# PRDX6 (Thioredoxin domain-containing protein) in Cavia porcellus [A0A286Y2Y5]

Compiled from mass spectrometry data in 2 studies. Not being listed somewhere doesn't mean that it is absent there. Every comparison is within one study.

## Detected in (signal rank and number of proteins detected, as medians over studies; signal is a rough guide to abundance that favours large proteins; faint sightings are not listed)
cochlea | no. 71 of 1300 (1 study)
choroid | no. 430 of 6700 (1 study)
sclera | no. 440 of 6100 (1 study)
retina | no. 500 of 6600 (1 study)